Cer 18:0;O2/24:0;O

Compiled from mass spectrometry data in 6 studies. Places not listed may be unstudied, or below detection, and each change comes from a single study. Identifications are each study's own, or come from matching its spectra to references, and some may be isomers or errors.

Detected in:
• aerial parts (Arabidopsis thaliana)	1 study
• intestinal lumen (Homo sapiens)	1 study
• stool (Homo sapiens)	1 study
• HCT116 spheroids (Homo sapiens)	1 study
• HT-29 spheroids (Homo sapiens)	1 study
• brain (Mesocricetus auratus)	1 study
• lung (Mus musculus)	1 study
• bone marrow-derived macrophages (Mus musculus)	1 study
• aerial parts (Oryza sativa)	1 study
• aerial parts (Solanum melongena)	1 study

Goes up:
• LPS plus IFNγ vs untreated — bone marrow-derived macrophages from mice — 2.7× (n=4)
• cerulenin (IC50, 48 h) vs control — human HCT 116 colorectal cancer spheroids — 1.9× (n=5)